**Serine/threonine-protein kinase 3 (Stk3) in Mus musculus**

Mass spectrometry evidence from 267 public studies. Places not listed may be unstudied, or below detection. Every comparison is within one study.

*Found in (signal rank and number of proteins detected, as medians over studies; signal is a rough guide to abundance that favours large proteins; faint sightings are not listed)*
pancreatic cancer cells	no. 1000 of 7100 (1 study)
GT1-7 cells	no. 760 of 3700 (1 study)
B16 cells	no. 1000 of 5600 (1 study)
activated B cells	no. 1200 of 7800 (2 studies, 1000 to 1400)
orthotopic ovarian tumor	no. 450 of 930 (1 study)
LLC cells	no. 1200 of 5500 (1 study)
liver sinusoidal endothelial cells	no. 1300 of 6500 (1 study)
lung fibroblasts	no. 1400 of 7100 (1 study)
skin fibroblasts	no. 1200 of 5400 (1 study)
ovary	no. 1400 of 6900 (2 studies, 1200 to 1700)
pancreatic cancer organoids	no. 1300 of 5100 (1 study)
podocytes	no. 1500 of 7400 (1 study)
posterior presomitic mesoderm	no. 1600 of 7400 (1 study)
glomeruli	no. 1900 of 9700 (1 study)
fibroblasts	no. 1500 of 6400 (2 studies, 1500 to 1600)
somites	no. 1700 of 7500 (1 study)
astrocytes	no. 1600 of 6800 (2 studies, 1000 to 2200)
cytotoxic T cells	no. 1600 of 6800 (2 studies, 1600 to 1700)
hematopoietic progenitor cells	no. 1700 of 6600 (1 study)
anterior presomitic mesoderm	no. 1800 of 7500 (1 study)
small cell lung cancer cells	no. 1600 of 5700 (1 study)
bone marrow	no. 1900 of 7600 (2 studies, 1700 to 2000)
N9 microglia	no. 1700 of 6300 (1 study)
embryonic fibroblasts	no. 1700 of 5900 (20 studies, middle half 1500 to 2400)
kidney medullary cells	no. 1500 of 4200 (1 study)
iKras PDAC cells	no. 1700 of 5100 (1 study)
E0771 cells	no. 1800 of 6000 (1 study)
colon (Mus musculus with Citrobacter rodentium)	no. 1600 of 4700 (1 study)
type II pneumocytes	no. 990 of 1600 (1 study)
LM3 cells	no. 1900 of 5800 (1 study)
spinal cord neural stem cells	no. 1800 of 5400 (1 study)
KPK cells	no. 1500 of 3700 (1 study)
NSC-34 cells	no. 2000 of 6300 (1 study)
Pfa1 cells	no. 1600 of 4100 (1 study)
NIH-3T3 cells	no. 1800 of 5300 (6 studies, 1400 to 2600)
MPC3 cells	no. 1300 of 2500 (1 study)
C2C12 cells	no. 2000 of 6100 (2 studies, 1700 to 2300)
hepatoma cells	no. 2400 of 8600 (1 study)
nucleus pulposus	no. 1700 of 4300 (1 study)
J774A.1 cells	no. 2000 of 5900 (1 study)
bone marrow-derived dendritic cells	no. 1300 of 2600 (1 study)
mini-oocytes	no. 2100 of 6000 (1 study)
CD8+ T cells	no. 2300 of 7700 (3 studies, 1800 to 3500)
3T3-L1 adipocytes	no. 1500 of 3000 (1 study)
gonadal adipose tissue	no. 2100 of 6400 (1 study)
spinal cord stem cell cultures	no. 1900 of 4900 (1 study)
KP-1 cells	no. 1600 of 3600 (1 study)
BMA3.1A7 cells	no. 2000 of 5500 (1 study)
reticulocytes	no. 1200 of 2000 (1 study)
sciatic nerve	no. 2000 of 5500 (4 studies, 1000 to 2800)
RAW264.7 cells	no. 2000 of 5100 (4 studies, 1800 to 3300)
Paneth cells	no. 1900 of 4600 (1 study)
Paneth cells (Mus musculus with Salmonella enterica)	no. 1900 of 4600 (1 study)
retinal progenitor cells	no. 2000 of 4700 (1 study)
kidney glomerulus	no. 2700 of 8800 (1 study)
large intestine	no. 2400 of 7300 (1 study)
B16-F10 cells	no. 2400 of 7400 (1 study)
head	no. 2200 of 5800 (1 study)
BV-2 cells	no. 2200 of 6100 (4 studies, 1400 to 2900)
bone marrow-derived macrophages	no. 2300 of 6200 (8 studies, middle half 1900 to 2600)
fetal liver HSPCs	no. 1800 of 3800 (1 study)
neural progenitor cells	no. 2000 of 4600 (2 studies, 1200 to 2700)
mIMCD-3 cells	no. 2100 of 5100 (2 studies, 1900 to 2300)
cardiac endothelial cells	no. 1400 of 2100 (1 study)
liver endothelial cells	no. 1900 of 4100 (1 study)
mammary tumor cells	no. 1500 of 2700 (1 study)
lung adenocarcinoma cells	no. 2200 of 5500 (1 study)
primary myoblasts	no. 2300 of 6000 (1 study)
cortical astrocytes	no. 2500 of 6500 (1 study)
bone marrow-derived dendritic cells (Mus musculus with Murine coronavirus)	no. 1500 of 2600 (1 study)
AML12 cells	no. 1900 of 3900 (2 studies, 1400 to 2400)
pericytes	no. 2200 of 5000 (1 study)
tenocytes	no. 2500 of 6200 (1 study)
bEnd.3 cells	no. 2300 of 5300 (2 studies, 2100 to 2500)
visceral adipose tissue	no. 3000 of 8700 (1 study)
Th2 cells	no. 2700 of 7200 (2 studies, 1500 to 4000)
cultured microglia	no. 2800 of 7000 (1 study)
diaphragm	no. 2600 of 6100 (1 study)
stomach	no. 3000 of 7700 (2 studies, 2600 to 3300)
peripheral nerve	no. 1900 of 2900 (1 study)
subcutaneous adipose tissue	no. 3200 of 8700 (1 study)
pancreas	no. 3100 of 7900 (1 study)
preosteoclasts	no. 2600 of 5600 (1 study)
mast cells	no. 2800 of 6600 (1 study)
testis	no. 3000 of 7200 (5 studies, 1900 to 4200)
lung	no. 2800 of 6300 (13 studies, middle half 2200 to 3000)
IMG microglial cells	no. 3200 of 7700 (2 studies, 2900 to 3400)
bone marrow inflammatory monocytes	no. 3000 of 6700 (1 study)
muscle stem cells	no. 2800 of 5900 (2 studies, 2300 to 3200)
reprogrammed hepatocytes	no. 2300 of 3800 (1 study)
splenic red pulp macrophages	no. 3000 of 6400 (1 study)
Hepa 1-6 cells	no. 2900 of 6100 (2 studies, 2800 to 3000)
macrophages	no. 2800 of 5500 (2 studies, 2600 to 3000)
B cells	no. 3200 of 7200 (2 studies, 1200 to 5200)
submandibular gland	no. 2300 of 3600 (1 study)
microglia	no. 2900 of 6100 (6 studies, 2300 to 4600)
proximal colon	no. 2900 of 5900 (1 study)
skeletal muscle	no. 2700 of 5100 (2 studies, 2000 to 3400)
embryonic stem cells	no. 3000 of 6100 (3 studies, 3000 to 5600)
cancer-associated fibroblasts	no. 2800 of 5500 (1 study)
cardiac outflow tract	no. 3000 of 6200 (1 study)
brain endothelial cells	no. 3300 of 7200 (1 study)
subcutaneous white adipose tissue	no. 3000 of 5900 (2 studies, 2200 to 3700)
spinal cord macrophages	no. 3500 of 8400 (1 study)
calvarial osteoblasts	no. 2700 of 4800 (1 study)
cortical cultures (Mus musculus with Human alphaherpesvirus 1)	no. 2500 of 4100 (1 study)
immortalized macrophages	no. 2700 of 4900 (1 study)
hepatocytes	no. 3400 of 7700 (2 studies, 2700 to 4100)
thoracic aorta	no. 3400 of 7900 (1 study)
full-grown oocytes	no. 2500 of 4200 (1 study)
Hoxb8-derived macrophages	no. 2500 of 4300 (1 study)
MutuDC cells	no. 3100 of 6400 (1 study)
dorsal root ganglion	no. 3200 of 6600 (2 studies, 2700 to 3600)
immortalized bone marrow-derived macrophages	no. 2600 of 4400 (3 studies, 2000 to 2600)
neural stem cells	no. 3200 of 6500 (2 studies, 2200 to 4200)
T cells	no. 2600 of 4300 (2 studies, 580 to 4600)
heart	no. 2800 of 4900 (3 studies, 2300 to 4200)
cortical cultures	no. 2600 of 4200 (1 study)
ileum	no. 3100 of 6100 (1 study)
glomerulus	no. 3100 of 6100 (3 studies, 2800 to 3900)
sublingual gland	no. 2500 of 3900 (1 study)
ML-1 cells	no. 3400 of 7000 (1 study)
heart left ventricle	no. 2900 of 5100 (1 study)
embryo head	no. 3500 of 7400 (1 study)
NCU10K cells	no. 2500 of 3600 (1 study)
embryo	no. 3000 of 5400 (2 studies, 2500 to 3500)
epididymal white adipose tissue	no. 2900 of 4800 (3 studies, 2100 to 4300)
intestine	no. 3700 of 7800 (2 studies, 3000 to 4300)
adipose tissue	no. 3400 of 6500 (1 study)
CLU177 cells	no. 2700 of 4100 (1 study)
small intestine	no. 3300 of 6000 (2 studies, 2000 to 4500)
MEF cells	no. 3000 of 5100 (1 study)
liver	no. 3400 of 6300 (24 studies, middle half 2700 to 4300)
pancreatic islets	no. 3600 of 7000 (2 studies, 3500 to 3600)
MIN6 cells	no. 3900 of 8300 (1 study)
intestinal organoids	no. 2900 of 4600 (1 study)
colon epithelial cells	no. 3600 of 6800 (3 studies, 2500 to 4700)
spleen	no. 3800 of 7500 (9 studies, middle half 2800 to 4700)
pancreatic epithelial cells	no. 3200 of 5400 (1 study)
gonadal white adipocytes	no. 3900 of 7600 (1 study)
neocortex	no. 3200 of 5100 (1 study)
gastruloids	no. 3200 of 5000 (1 study)
colon	no. 4200 of 8800 (3 studies, 1500 to 4900)
pluripotent stem cells	no. 3700 of 7000 (1 study)
peritoneal macrophages	no. 3700 of 6800 (1 study)
blood progenitor cells	no. 4100 of 8300 (1 study)
late 2-cell embryo	no. 3300 of 5200 (2 studies, 3000 to 3500)
kidney	no. 3500 of 5900 (12 studies, middle half 3100 to 4300)
distal colon	no. 3600 of 6000 (1 study)
brown adipose tissue	no. 3500 of 5700 (4 studies, 1400 to 4100)
γδT17 cells	no. 3600 of 6100 (1 study)
spermatogonia	no. 4000 of 7300 (1 study)
cortical neurons	no. 3700 of 6200 (2 studies, 2900 to 4500)
neuroblastoma tumor	no. 4400 of 8200 (2 studies, 3700 to 5200)
kidney tubules	no. 3700 of 5600 (1 study)
lung tumor	no. 3700 of 5500 (1 study)
hippocampus	no. 3900 of 6000 (3 studies, 3000 to 5300)
Ba/F3 cells	no. 3800 of 5700 (1 study)
MH22a cells	no. 4000 of 6300 (1 study)
embryonic cerebral cortex	no. 4100 of 6200 (2 studies, 3700 to 4500)
thymus	no. 4700 of 7900 (2 studies, 4500 to 4800)
brain	no. 4600 of 7400 (5 studies, 2500 to 6000)
hippocampal neurons	no. 5000 of 8000 (1 study)

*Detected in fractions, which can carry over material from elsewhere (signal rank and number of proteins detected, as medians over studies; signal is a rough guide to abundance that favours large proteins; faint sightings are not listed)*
bone marrow, cytoplasm	no. 860 of 7300 (1 study)
GT1-7 cells, light organelle pellet	no. 810 of 3500 (1 study)
C2C12 cells, cytoplasm	no. 1500 of 6900 (1 study)
bone marrow, membranes	no. 1800 of 8500 (1 study)
lung, nuclear extract	no. 1800 of 7400 (1 study)

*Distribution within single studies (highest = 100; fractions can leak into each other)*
BV-2 cells 100, cultured microglia 66, microglia 18
spleen 100, gonadal adipose tissue 81, bone marrow 80, lung 80, down to brain 30
dorsal root ganglion 100, sciatic nerve 92, dorsal spinal cord 64, paw skin 39
fractions of neural stem cells: cytosol 100, whole 71, nucleus 28
fractions of 4T1 cells: large extracellular vesicles 100, small extracellular vesicles 97, blebbisomes 70, motile vesicles 47, down to 2800 g pellet 43

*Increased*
primary B cells from mouse lymph nodes; activated vs naive: quantified only in Activated control (n=3)
splenic CD23+ B cells from mice, purified and stimulated in vitro; TLR9 ligand added vs none, in wild-type B cells stimulated with anti-IgM and anti-CD40: 1.7-fold (n=4)
splenic CD23+ B cells from mice, purified and stimulated in vitro; TLR9 ligand added vs none, in Rock1 knockout B cells stimulated with anti-IgM and anti-CD40: 1.7-fold (n=4)
primary CD4+ T cells from mice transduced with a Foxk1 vector vs primary CD4+ T cells from mice transduced with an empty vector; FOXK1 overexpression vs empty vector, non-stimulated: 1.5-fold (n=4)
primary CD4+ T cells from mice transduced with an empty vector; CD3/CD28 activation for 24 h vs non-stimulated, empty vector: 1.6-fold (n=4)
primary CD4+ T cells from mice transduced with an empty vector; CD3/CD28 activation for 48 h vs non-stimulated, empty vector: 1.9-fold (n=4)
EpCAM+ colonic epithelial cells sorted from distal colon of C57BL/6 mice; wild-type C. rodentium-attached cells (6 dpi) vs uninfected: 1.4-fold (n=3)
mouse embryonic stem cell-derived gastruloids; 120 h vs 0 h: 2.2-fold (n=3)
heart tissue of mice; heterozygous Chchd10 mutant knock-in vs wild type: 1.4-fold (n=4)
neutrophils differentiated from mouse Hoxb8 cells for 4 days vs mouse Hoxb8 cell-derived progenitors, before differentiation; day 4 neutrophils vs day 0 progenitors, control cells: 1.5-fold (n=3)
immortalized adult-derived mouse microglial (IMG) cells; LPS (24 h) vs untreated, in wild type cells: 1.5-fold (n=3)
immortalized bone-marrow-derived macrophages from mice; Pam3CSK4 (100 ng/mL, 6 h) vs untreated: 1.6-fold (n=3)
immortalized bone-marrow-derived macrophages from mice; transfected Kdo2-lipid A (1 ng/mL, 24 h) vs untreated: 1.7-fold (n=3)
mouse macrophages in culture; Neisseria OMVs (50 µg/mL, 24 h) vs PBS: 1.7-fold (n=3)
oocyte-like cells (mini-oocytes) induced in culture from mouse embryonic stem cells vs fully grown oocytes collected from ovaries of mice; 4F mini-oocytes (day 21) vs in vivo fully grown oocytes: 2.1-fold (n=3)
oocyte-like cells (mini-oocytes) induced in culture from mouse embryonic stem cells vs fully grown oocytes collected from ovaries of mice; 8F mini-oocytes (day 21) vs in vivo fully grown oocytes: 2.1-fold (n=3)
sorted blood reticulocytes of mice; Maea conditional knockout (Vav1-Cre) vs wild type: 1.3-fold (n=2)
sorted male germ cells from mouse testis; zygotene vs leptotene spermatocytes: 1.6-fold (n=3)
sorted male germ cells from mouse testis; early pachytene vs zygotene spermatocytes: 2.5-fold (n=3)
testis of six-week-old male C57 mice; NHWD870 (4 mg/kg, 3 weeks) vs untreated: 1.3-fold (n=3)

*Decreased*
primary B cells from mouse lymph nodes, activated in culture; rapamycin vs no rapamycin, both with anti-IgM + anti-CD40 + IL-4: quantified only in IgM+CD40+IL-4 (n=3)
B cells purified from lymph nodes of adult C57BL/6 mice; anti-CD40 + IL-4 (40 h) vs naive: 1.7-fold (n=3)
B cells purified from lymph nodes of adult C57BL/6 mice; anti-IgM (40 h) vs naive: 1.8-fold (n=3)
B cells purified from lymph nodes of adult C57BL/6 mice; anti-IgM + anti-CD40 (40 h) vs naive: 2-fold (n=3)
B cells purified from lymph nodes of adult C57BL/6 mice; anti-IgM + anti-CD40 + IL-4 (40 h) vs naive: 2.1-fold (n=3)
B cells purified from lymph nodes of adult C57BL/6 mice; anti-IgM + IL-4 (40 h) vs naive: 2-fold (n=3)
decellularized extracellular matrix of colon from mice; DSS colitis day 80 vs healthy: 1.7-fold (n=5)
immortalized mouse embryonic fibroblasts; Clpp knockout vs control, both with non-targeting siRNA: 1.5-fold (n=3)
immortalized mouse embryonic fibroblasts; Clpp knockout plus Lonp1 knockdown vs control: 1.6-fold (n=3)
kidney of C57BL/6J mice; 4 weeks vs 1 week of age: 1.6-fold (n=10)
mouse embryonic fibroblast (MEF) cells; osmotic stress (sucrose 450 mosm/L, 24 h) vs control medium, both mock transfected: 2.2-fold (n=5)
mouse embryonic fibroblast (MEF) cells; osmotic stress (sucrose 450 mosm/L, 24 h) vs control medium, both Bpgm knockdown: 2.2-fold (n=5)
allograft tumors of mouse melanoma cells grown in C57BL/6 mice; Ndufs4 knockout vs non-targeting control: 1.4-fold (n=4)
mouse NIH/3T3 fibroblasts; cycloheximide vs control: 1.5-fold (n=4)
oocytes isolated from mouse ovaries; postnatal day 10 vs day 5: 1.7-fold (n=6)
sorted male germ cells from mouse testis; early diplotene vs late pachytene spermatocytes: 4.4-fold (n=3)

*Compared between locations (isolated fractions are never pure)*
extracellular vesicles from mouse 4T1 breast cancer cells; MoVes vs small EVs: 1.9-fold lower (n=3)
extracellular vesicles from mouse 4T1 breast cancer cells; MoVes vs large EVs: 2.4-fold lower (n=3)
Mus musculus; dorsal spinal cord vs dorsal root ganglia: 1.6-fold lower (n=6)
Mus musculus; kidney vs brain: 1.6-fold higher (n=2)
Mus musculus nuclear extract; lung vs liver, ZT7: 2.9-fold higher (n=3)
Mus musculus nuclear extract; lung vs liver, ZT10: 2-fold higher (n=3)
mouse neural stem cells; nucleus vs whole cell input: 2.6-fold lower (n=4)
mouse neural stem cells; nucleus vs cytosol: 3.7-fold lower (n=4)

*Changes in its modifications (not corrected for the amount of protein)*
S316 phosphorylation (Q9JI10): mouse Ba/F3 pro-B cells expressing JAK2; ruxolitinib and EPO vs EPO alone, wild-type JAK2: 6.7-fold lower (n=4)
S391 phosphorylation (Q9JI10): 3T3-L1 adipocytes differentiated in culture from fibroblasts; insulin stimulation vs no insulin, both untreated: 2.4-fold higher (n=4)
S391 phosphorylation (Q9JI10): mouse 3T3-L1 adipocytes differentiated in culture; insulin (100 nM, 10 min) vs no insulin, in control cells: 2.5-fold higher (n=6)
S391 phosphorylation (Q9JI10): mouse 3T3-L1 adipocytes differentiated in culture; insulin (100 nM, 10 min) vs no insulin, in dexamethasone-treated cells: 2-fold higher (n=4)
S391 phosphorylation (Q9JI10): mouse 3T3-L1 adipocytes differentiated in culture; insulin (100 nM, 10 min) vs no insulin, in TNF-treated cells: 1.9-fold higher (n=4)
S391 phosphorylation (Q9JI10): mouse 3T3-L1 adipocytes differentiated in culture; insulin (100 nM, 10 min) vs no insulin, in MPQ-treated cells: 2.4-fold higher (n=4); this study has 3 more such comparisons
S391 phosphorylation (Q9JI10): mouse NMuMG mammary epithelial cells stably expressing the indicated construct; Fgfr2 lacking exon 18 overexpression vs GFP: 2-fold higher (n=4)
S391 phosphorylation (Q9JI10): mouse NMuMG mammary epithelial cells stably expressing the indicated construct; Fgfr2 lacking exon 18 vs full-length Fgfr2: 1.7-fold higher (n=4)
S392 phosphorylation (Q13188): Erk1-knockout, Erk2-null mouse embryonic stem cells expressing analogue-sensitive Erk2 Q103A and inducible cRAF-ErT2; 4OHT induction of cRAF-ErT2 (2 h) vs non-induced, both with DMSO: 2-fold higher (n=3)
T325 phosphorylation (Q9JI10): mouse 3T3-L1 adipocytes differentiated in culture; insulin (100 nM, 10 min) vs no insulin, in dexamethasone-treated cells: 4-fold lower (n=4)
T390 phosphorylation (Q9JI10): 3T3-L1 adipocytes differentiated in culture from fibroblasts; insulin stimulation vs no insulin, both untreated: 2.5-fold higher (n=4)
Y402 phosphotyrosine (Q9JI10): mouse NMuMG mammary epithelial cells stably expressing the indicated construct; Fgfr2 lacking exon 18 vs full-length Fgfr2: 7.8-fold higher (n=3)